Chlamydomonas reinhardtii Uncharacterized protein (CHLRE_09g386550v5)

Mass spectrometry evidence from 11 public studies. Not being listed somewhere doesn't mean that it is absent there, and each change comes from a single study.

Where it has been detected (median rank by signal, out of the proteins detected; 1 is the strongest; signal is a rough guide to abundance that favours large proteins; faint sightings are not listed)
cultured cells — #2100 of 3400 (9 studies, middle half 1700 to 2300)

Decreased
high light for 24 h vs normal light, in Chlamydomonas reinhardtii cells grown photoautotrophically in TP medium (strains CC-124, CC-125 and CC-4375 IFT46::YFP): 1.7-fold (n=12)
very low CO2 (24 h) vs high CO2, in wild type, in Chlamydomonas reinhardtii CC-4349 cells grown photoautotrophically: 1.7-fold (n=6)